FXR1 (FMR1 autosomal homolog 1) in Canis lupus

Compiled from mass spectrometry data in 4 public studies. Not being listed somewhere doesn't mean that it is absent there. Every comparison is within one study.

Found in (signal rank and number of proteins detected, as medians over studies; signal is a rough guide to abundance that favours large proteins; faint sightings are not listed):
  endothelial colony-forming cells [#1300 of 7200 (1 study)]
  mammary tumor [#1300 of 2000 (1 study)]

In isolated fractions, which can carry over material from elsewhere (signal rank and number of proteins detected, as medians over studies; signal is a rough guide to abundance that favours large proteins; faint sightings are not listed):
  dog uterine stromal cells, extracellular vesicles [#630 of 2200 (1 study)]

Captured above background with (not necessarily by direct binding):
  streptavidin pull-downs of APEX2 proximity-labelled proteins from MDCK-II cells; Pals1-APEX2-EGFP with H2O2 (0 min) vs no-peroxide control: 14× (n=3)